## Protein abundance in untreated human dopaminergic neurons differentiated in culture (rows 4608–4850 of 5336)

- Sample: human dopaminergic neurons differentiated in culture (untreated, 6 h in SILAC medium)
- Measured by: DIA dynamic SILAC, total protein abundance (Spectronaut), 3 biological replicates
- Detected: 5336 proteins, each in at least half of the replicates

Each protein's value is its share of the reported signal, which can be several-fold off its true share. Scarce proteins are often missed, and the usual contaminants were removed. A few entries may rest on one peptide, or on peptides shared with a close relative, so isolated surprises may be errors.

4608. PLCL2 – Inactive phospholipase C-like protein 2: 6.3 ppm
4609. BRIX1 – Ribosome biogenesis protein BRX1 homolog: 6.3 ppm, detected in 2 of 3
4610. SNUPN – Snurportin-1: 6.3 ppm
4611. SYNM – Synemin: 6.3 ppm
4612. AKAP1 – A-kinase anchor protein 1, mitochondrial: 6.3 ppm
4613. AMT – Aminomethyltransferase, mitochondrial: 6.3 ppm
4614. UBR3 – E3 ubiquitin-protein ligase UBR3: 6.3 ppm
4615. MED6 – Mediator of RNA polymerase II transcription subunit 6: 6.3 ppm
4616. WDR45B – WD repeat domain phosphoinositide-interacting protein 3: 6.3 ppm, detected in 2 of 3
4617. MLYCD – Malonyl-CoA decarboxylase, mitochondrial: 6.3 ppm, detected in 2 of 3
4618. PIP4P1 – Type 1 phosphatidylinositol 4,5-bisphosphate 4-phosphatase: 6.3 ppm
4619. PMF1 – Polyamine-modulated factor 1: 6.3 ppm
4620. LPGAT1 – Acyl-CoA:lysophosphatidylglycerol acyltransferase 1: 6.3 ppm
4621. TRIOBP – TRIO and F-actin-binding protein: 6.3 ppm
4622. GRIA2 – Glutamate receptor 2: 6.3 ppm
4623. PYCR2 – Pyrroline-5-carboxylate reductase 2: 6.3 ppm
4624. ELP3 – Elongator complex protein 3: 6.3 ppm
4625. KCTD1 – BTB/POZ domain-containing protein KCTD1: 6.2 ppm
4626. COPRS – Coordinator of PRMT5 and differentiation stimulator: 6.2 ppm
4627. CHKA – Choline kinase alpha: 6.2 ppm
4628. WDR81 – WD repeat-containing protein 81: 6.2 ppm
4629. ADCY5 – Adenylate cyclase type 5: 6.2 ppm
4630. CNOT6L – CCR4-NOT transcription complex subunit 6-like: 6.2 ppm, detected in 2 of 3
4631. RALBP1 – RalA-binding protein 1: 6.2 ppm
4632. C1orf52 – UPF0690 protein C1orf52: 6.2 ppm
4633. VPS37A – Vacuolar protein sorting-associated protein 37A: 6.2 ppm
4634. TRIM71 – E3 ubiquitin-protein ligase TRIM71: 6.2 ppm
4635. EARS2 – Nondiscriminating glutamyl-tRNA synthetase EARS2, mitochondrial: 6.1 ppm
4636. BTN2A1 – Butyrophilin subfamily 2 member A1: 6.1 ppm
4637. MBD1 – Methyl-CpG-binding domain protein 1: 6.1 ppm
4638. PHAF1 – Phagosome assembly factor 1: 6.1 ppm, detected in 2 of 3
4639. TK2 – Thymidine kinase 2, mitochondrial: 6.1 ppm, detected in 2 of 3
4640. MPC2 – Mitochondrial pyruvate carrier 2: 6.1 ppm
4641. MCAT – Malonyl-CoA-acyl carrier protein transacylase, mitochondrial: 6.1 ppm
4642. COG5 – Conserved oligomeric Golgi complex subunit 5: 6.1 ppm
4643. CDC40 – Pre-mRNA-processing factor 17: 6.1 ppm
4644. IP6K1 – Inositol hexakisphosphate kinase 1: 6.1 ppm
4645. PCM1 – Pericentriolar material 1 protein: 6.1 ppm
4646. NHEJ1 – Non-homologous end-joining factor 1: 6.1 ppm
4647. PIK3R2 – Phosphatidylinositol 3-kinase regulatory subunit beta: 6.1 ppm
4648. SHANK1 – SH3 and multiple ankyrin repeat domains protein 1: 6.1 ppm
4649. PARS2 – Probable proline--tRNA ligase, mitochondrial: 6.1 ppm
4650. CTSF – Cathepsin F: 6.1 ppm, detected in 2 of 3
4651. UPRT – Uracil phosphoribosyltransferase homolog: 6.1 ppm
4652. FNDC3A – Fibronectin type-III domain-containing protein 3A: 6.1 ppm
4653. STAT3 – Signal transducer and activator of transcription: 6.1 ppm
4654. TATDN1 – Deoxyribonuclease TATDN1: 6.1 ppm, detected in 2 of 3
4655. RNF25 – E3 ubiquitin-protein ligase RNF25: 6 ppm
4656. LIMK2 – LIM domain kinase 2: 6 ppm
4657. PPP1R3F – Protein phosphatase 1 regulatory subunit 3F: 6 ppm
4658. DDX19A – DEAD-box helicase 19A: 6 ppm
4659. SIRT6 – NAD-dependent protein deacylase sirtuin-6: 6 ppm
4660. ELAC1 – Zinc phosphodiesterase ELAC protein 1: 6 ppm, detected in 2 of 3
4661. GAB2 – GRB2-associated-binding protein 2: 6 ppm
4662. NCOR1 – Nuclear receptor corepressor 1: 6 ppm
4663. PUM3 – Pumilio homolog 3: 6 ppm, detected in 2 of 3
4664. NAA40 – N-alpha-acetyltransferase 40: 6 ppm
4665. PMM1 – Phosphomannomutase 1: 6 ppm
4666. NBAS – NBAS subunit of NRZ tethering complex: 6 ppm
4667. MLH1 – DNA mismatch repair protein Mlh1: 6 ppm
4668. CNPY4 – Protein canopy homolog 4: 6 ppm, detected in 2 of 3
4669. DDX24 – ATP-dependent RNA helicase DDX24: 5.9 ppm, detected in 2 of 3
4670. PHC1 – Polyhomeotic-like protein 1: 5.9 ppm
4671. NKX6-1 – Homeobox protein Nkx-6.1: 5.9 ppm
4672. ARMCX1 – Armadillo repeat-containing X-linked protein 1: 5.9 ppm
4673. NDUFAF5 – Arginine-hydroxylase NDUFAF5, mitochondrial: 5.9 ppm
4674. MT-ND4 – NADH-ubiquinone oxidoreductase chain 4: 5.9 ppm, detected in 2 of 3
4675. TENM3 – Teneurin-3: 5.9 ppm
4676. SLC22A23 – Solute carrier family 22 member 23: 5.9 ppm, detected in 2 of 3
4677. SMUG1 – Single-strand selective monofunctional uracil DNA glycosylase: 5.9 ppm
4678. MPHOSPH8 – M-phase phosphoprotein 8: 5.9 ppm
4679. EP300 – Histone acetyltransferase p300: 5.9 ppm, detected in 2 of 3
4680. NCOA2 – Nuclear receptor coactivator 2: 5.9 ppm
4681. ANAPC1 – Anaphase-promoting complex subunit 1: 5.9 ppm
4682. ABCF1 – ATP-binding cassette sub-family F member 1: 5.9 ppm
4683. MBOAT2 – Membrane-bound glycerophospholipid O-acyltransferase 2: 5.9 ppm
4684. HCN4 – Potassium/sodium hyperpolarization-activated cyclic nucleotide-gated channel 4: 5.8 ppm
4685. MAP2K7 – Dual specificity mitogen-activated protein kinase kinase 7: 5.8 ppm, detected in 2 of 3
4686. STIM1 – Stromal interaction molecule 1: 5.8 ppm
4687. LACTB2 – Endoribonuclease LACTB2: 5.8 ppm
4688. CCM2 – Cerebral cavernous malformations 2 protein: 5.8 ppm
4689. HIRA – Protein HIRA: 5.8 ppm
4690. WDR6 – tRNA (34-2'-O)-methyltransferase regulator WDR6: 5.8 ppm
4691. ALG6 – Dolichyl pyrophosphate Man9GlcNAc2 alpha-1,3-glucosyltransferase: 5.8 ppm
4692. ANKZF1 – tRNA endonuclease ANKZF1: 5.8 ppm
4693. GPD2 – Glycerol-3-phosphate dehydrogenase, mitochondrial: 5.8 ppm
4694. NUB1 – NEDD8 ultimate buster 1: 5.8 ppm
4695. SCFD2 – Sec1 family domain-containing protein 2: 5.8 ppm
4696. IPO11 – Importin-11: 5.8 ppm
4697. METTL14 – N(6)-adenosine-methyltransferase non-catalytic subunit METTL14: 5.8 ppm
4698. NEK9 – Serine/threonine-protein kinase Nek9: 5.8 ppm
4699. BCS1L – Mitochondrial chaperone BCS1: 5.8 ppm, detected in 2 of 3
4700. CUEDC1 – CUE domain-containing protein 1: 5.8 ppm
4701. PIK3R4 – Phosphoinositide 3-kinase regulatory subunit 4: 5.8 ppm
4702. UBAP1 – Ubiquitin-associated protein 1: 5.8 ppm, detected in 2 of 3
4703. CDK13 – Cyclin-dependent kinase 13: 5.7 ppm
4704. EP400 – E1A-binding protein p400: 5.7 ppm
4705. YME1L1 – ATP-dependent zinc metalloprotease YME1L1: 5.7 ppm
4706. RIMBP2 – RIMS-binding protein 2: 5.7 ppm
4707. ATP8A2 – Phospholipid-transporting ATPase IB: 5.7 ppm
4708. SLITRK3 – SLIT and NTRK-like protein 3: 5.7 ppm
4709. ELMO1 – Engulfment and cell motility protein 1: 5.7 ppm
4710. ABCC1 – Multidrug resistance-associated protein 1: 5.7 ppm
4711. FBXO45 – F-box/SPRY domain-containing protein 1: 5.7 ppm, detected in 2 of 3
4712. PNPLA6 – Patatin-like phospholipase domain-containing protein 6: 5.7 ppm
4713. KLHL9/KLHL13 – Kelch-like protein 9: 5.7 ppm
4714. WIZ – WIZ zinc finger: 5.7 ppm
4715. USP30 – Ubiquitin carboxyl-terminal hydrolase 30: 5.7 ppm
4716. VKORC1 – vitamin-K-epoxide reductase (warfarin-sensitive): 5.6 ppm, detected in 2 of 3
4717. FAM118B – Protein FAM118B: 5.6 ppm
4718. MIEF1 – Mitochondrial ribosome and complex I assembly factor AltMIEF1: 5.6 ppm, detected in 2 of 3
4719. PAXBP1 – PAX3- and PAX7-binding protein 1: 5.6 ppm, detected in 2 of 3
4720. GPALPP1 – GPALPP motifs-containing protein 1: 5.6 ppm, detected in 2 of 3
4721. TRMT1 – tRNA (guanine(26)-N(2))-dimethyltransferase: 5.6 ppm
4722. KBTBD7 – Kelch repeat and BTB domain-containing protein 7: 5.6 ppm
4723. RIMS1 – Regulating synaptic membrane exocytosis protein 1: 5.6 ppm
4724. OSBPL5 – Oxysterol-binding protein-related protein 5: 5.6 ppm
4725. ENGASE – Cytosolic endo-beta-N-acetylglucosaminidase: 5.6 ppm
4726. PLEKHJ1 – Pleckstrin homology domain-containing family J member 1: 5.6 ppm, detected in 2 of 3
4727. ANAPC5 – Anaphase-promoting complex subunit 5: 5.6 ppm
4728. CLP1 – Polyribonucleotide 5'-hydroxyl-kinase Clp1: 5.6 ppm, detected in 2 of 3
4729. ECI2 – Enoyl-CoA delta isomerase 2: 5.6 ppm
4730. ZNF598 – E3 ubiquitin-protein ligase ZNF598: 5.5 ppm
4731. RAVER1 – Ribonucleoprotein PTB-binding 1: 5.5 ppm
4732. SLC35F6 – Solute carrier family 35 member F6: 5.5 ppm
4733. ARFGAP3 – ADP-ribosylation factor GTPase-activating protein 3: 5.5 ppm
4734. MOSPD2 – Motile sperm domain-containing protein 2: 5.5 ppm, detected in 2 of 3
4735. MED8 – Mediator of RNA polymerase II transcription subunit 8: 5.5 ppm
4736. BCKDHB – 2-oxoisovalerate dehydrogenase subunit beta, mitochondrial: 5.5 ppm
4737. MAGT1 – Dolichyl-diphosphooligosaccharide--protein glycosyltransferase subunit MAGT1: 5.5 ppm, detected in 2 of 3
4738. HERC1 – Probable E3 ubiquitin-protein ligase HERC1: 5.5 ppm
4739. UNG – Uracil-DNA glycosylase: 5.5 ppm
4740. COMMD4 – COMM domain-containing protein 4: 5.5 ppm
4741. SETD1A – Histone-lysine N-methyltransferase SETD1A: 5.5 ppm
4742. ZC3H15 – Zinc finger CCCH domain-containing protein 15: 5.5 ppm
4743. COG3 – Conserved oligomeric Golgi complex subunit 3: 5.5 ppm
4744. ITGA3 – Integrin alpha-3: 5.5 ppm
4745. BICD1 – Protein bicaudal D homolog 1: 5.4 ppm
4746. CNTNAP1 – Contactin-associated protein 1: 5.4 ppm
4747. FOLH1 – Glutamate carboxypeptidase 2: 5.4 ppm
4748. IDUA – Alpha-L-iduronidase: 5.4 ppm, detected in 2 of 3
4749. TECPR1 – Tectonin beta-propeller repeat-containing protein 1: 5.4 ppm
4750. DERA – Deoxyribose-phosphate aldolase: 5.4 ppm
4751. QTRT2 – Queuine tRNA-ribosyltransferase accessory subunit 2: 5.4 ppm
4752. GTF2E1 – General transcription factor IIE subunit 1: 5.4 ppm
4753. SH2B1 – SH2B adapter protein 1: 5.4 ppm
4754. CDC27 – Cell division cycle protein 27 homolog: 5.4 ppm
4755. CPNE4 – Copine-4: 5.4 ppm
4756. SERINC1 – Serine incorporator 1: 5.4 ppm
4757. MPPED2 – Metallophosphoesterase MPPED2: 5.4 ppm
4758. RGL2 – Ral guanine nucleotide dissociation stimulator-like 2: 5.4 ppm
4759. SH2D3C – SH2 domain-containing protein 3C: 5.4 ppm
4760. BSDC1 – BSD domain-containing protein 1: 5.4 ppm
4761. PDLIM1 – PDZ and LIM domain protein 1: 5.4 ppm
4762. MACO1 – Macoilin: 5.3 ppm
4763. BOD1L1 – Biorientation of chromosomes in cell division protein 1-like 1: 5.3 ppm
4764. ASF1A – Histone chaperone ASF1A: 5.3 ppm
4765. SPPL2B – Signal peptide peptidase-like 2B: 5.3 ppm
4766. FADS2 – Acyl-CoA 6-desaturase: 5.3 ppm, detected in 2 of 3
4767. FGD3 – FYVE, RhoGEF and PH domain-containing protein 3: 5.3 ppm, detected in 2 of 3
4768. UBR5 – E3 ubiquitin-protein ligase UBR5: 5.3 ppm
4769. FOCAD – Focadhesin: 5.3 ppm
4770. MEX3D – RNA-binding protein MEX3D: 5.3 ppm
4771. LMO3 – LIM domain only protein 3: 5.3 ppm, detected in 2 of 3
4772. ITCH – E3 ubiquitin-protein ligase Itchy homolog: 5.3 ppm
4773. FBXO21 – F-box only protein 21: 5.3 ppm
4774. F8A1 – 40-kDa huntingtin-associated protein: 5.3 ppm
4775. FBXO3 – F-box only protein 3: 5.3 ppm
4776. C2CD2L – Phospholipid transfer protein C2CD2L: 5.3 ppm
4777. DPH5 – Diphthine methyl ester synthase: 5.3 ppm
4778. STX18 – Syntaxin-18: 5.3 ppm
4779. MTX3 – Metaxin-3: 5.3 ppm
4780. LHPP – Phospholysine phosphohistidine inorganic pyrophosphate phosphatase: 5.3 ppm
4781. SORCS1 – VPS10 domain-containing receptor SorCS1: 5.2 ppm
4782. RND3 – Rho-related GTP-binding protein RhoE: 5.2 ppm
4783. UBAC2 – Ubiquitin-associated domain-containing protein 2: 5.2 ppm, detected in 2 of 3
4784. TRAF6 – TNF receptor-associated factor 6: 5.2 ppm
4785. QRSL1 – Glutamyl-tRNA(Gln) amidotransferase subunit A, mitochondrial: 5.2 ppm
4786. HIC2 – Hypermethylated in cancer 2 protein: 5.2 ppm, detected in 2 of 3
4787. MMAA – Methylmalonic aciduria type A protein, mitochondrial: 5.2 ppm
4788. ALG10/ALG10B – Dol-P-Glc:Glc(2)Man(9)GlcNAc(2)-PP-Dol alpha-1,2-glucosyltransferase: 5.2 ppm
4789. APBB1 – Amyloid beta precursor protein binding family B member 1: 5.2 ppm
4790. ITGA6 – Integrin alpha-6: 5.2 ppm
4791. PPP6R1 – Serine/threonine-protein phosphatase 6 regulatory subunit 1: 5.2 ppm
4792. CPT1C – Palmitoyl thioesterase CPT1C: 5.2 ppm
4793. SIRT1 – NAD-dependent protein deacetylase sirtuin-1: 5.2 ppm
4794. RSPRY1 – RING finger and SPRY domain-containing protein 1: 5.2 ppm
4795. SLC27A3 – Long-chain fatty acid transport protein 3: 5.2 ppm
4796. ZNG1F/ZNG1C/ZNG1E – Zinc-regulated GTPase metalloprotein activator 1F: 5.1 ppm
4797. EXTL2 – Exostosin-like 2: 5.1 ppm, detected in 2 of 3
4798. VWA8 – von Willebrand factor A domain-containing protein 8: 5.1 ppm
4799. PPP1R10 – Serine/threonine-protein phosphatase 1 regulatory subunit 10: 5.1 ppm
4800. RNF170 – E3 ubiquitin-protein ligase RNF170: 5.1 ppm
4801. UCK2 – Uridine-cytidine kinase 2: 5.1 ppm, detected in 2 of 3
4802. CDK9 – Cyclin-dependent kinase 9: 5.1 ppm
4803. MED10 – Mediator of RNA polymerase II transcription subunit 10: 5.1 ppm, detected in 2 of 3
4804. PRKCB – Protein kinase C beta type: 5.1 ppm
4805. CBR4 – 3-oxoacyl-[acyl-carrier-protein] reductase: 5.1 ppm, detected in 2 of 3
4806. INTS9 – Integrator complex subunit 9: 5.1 ppm
4807. FIG4 – Polyphosphoinositide phosphatase: 5.1 ppm, detected in 2 of 3
4808. PBXIP1 – Pre-B-cell leukemia transcription factor-interacting protein 1: 5.1 ppm
4809. ACTR6 – Actin-related protein 6: 5.1 ppm
4810. ATG12 – Ubiquitin-like protein ATG12: 5.1 ppm
4811. RPAP1 – RNA polymerase II-associated protein 1: 5.1 ppm
4812. PDE2A – cGMP-dependent 3',5'-cyclic phosphodiesterase: 5.1 ppm
4813. CEBPZ – CCAAT/enhancer-binding protein zeta: 5 ppm
4814. SHH – Sonic hedgehog protein: 5 ppm
4815. RWDD4 – RWD domain-containing protein 4: 5 ppm
4816. SORCS2 – VPS10 domain-containing receptor SorCS2: 5 ppm
4817. TTC9B – Tetratricopeptide repeat protein 9B: 5 ppm
4818. GORASP1 – Golgi reassembly stacking protein 1: 5 ppm
4819. SLC29A1 – Equilibrative nucleoside transporter 1: 5 ppm
4820. GTF2H2/GTF2H2C – General transcription factor IIH subunit 2: 5 ppm
4821. RAP1GAP2 – Rap1 GTPase-activating protein 2: 5 ppm
4822. MLST8 – Target of rapamycin complex subunit LST8: 5 ppm
4823. MMP14 – Matrix metalloproteinase-14: 5 ppm, detected in 2 of 3
4824. NRP1 – Neuropilin-1: 4.9 ppm
4825. SUPV3L1 – ATP-dependent RNA helicase SUPV3L1, mitochondrial: 4.9 ppm, detected in 2 of 3
4826. BANP – Protein BANP: 4.9 ppm
4827. IGFBPL1 – Insulin-like growth factor-binding protein-like 1: 4.9 ppm
4828. AKAP7 – A-kinase anchor protein 7 isoforms alpha and beta: 4.9 ppm
4829. TMEM231 – Transmembrane protein 231: 4.9 ppm, detected in 2 of 3
4830. SLC5A3 – Sodium/myo-inositol cotransporter: 4.9 ppm
4831. CLCC1 – Chloride channel CLIC-like protein 1: 4.9 ppm
4832. TUT4 – Terminal uridylyltransferase 4: 4.9 ppm
4833. NUP42 – Nucleoporin NUP42: 4.9 ppm
4834. WIPF3 – WAS/WASL-interacting protein family member 3: 4.9 ppm, detected in 2 of 3
4835. DHODH – Dihydroorotate dehydrogenase (quinone), mitochondrial: 4.9 ppm
4836. DGAT1 – Diacylglycerol O-acyltransferase 1: 4.9 ppm, detected in 2 of 3
4837. C2orf69 – Mitochondrial protein C2orf69: 4.9 ppm, detected in 2 of 3
4838. UBR2 – E3 ubiquitin-protein ligase UBR2: 4.9 ppm
4839. PWP2 – Periodic tryptophan protein 2 homolog: 4.9 ppm
4840. RRP12 – RRP12-like protein: 4.9 ppm
4841. ORC4 – Origin recognition complex subunit 4: 4.9 ppm
4842. LPCAT4 – Lysophospholipid acyltransferase LPCAT4: 4.8 ppm
4843. MGME1 – Mitochondrial genome maintenance exonuclease 1: 4.8 ppm
4844. ATP7A – ATPase copper transporting alpha: 4.8 ppm, detected in 2 of 3
4845. RAB3D – Ras-related protein Rab-3D: 4.8 ppm, detected in 2 of 3
4846. PHC3 – Polyhomeotic homolog 3: 4.8 ppm
4847. GBF1 – Golgi-specific brefeldin A-resistance guanine nucleotide exchange factor 1: 4.8 ppm
4848. ASAP2 – Arf-GAP with SH3 domain, ANK repeat and PH domain-containing protein 2: 4.8 ppm
4849. XPC – DNA repair protein complementing XP-C cells: 4.8 ppm, detected in 2 of 3
4850. TELO2 – Telomere length regulation protein TEL2 homolog: 4.8 ppm, detected in 2 of 3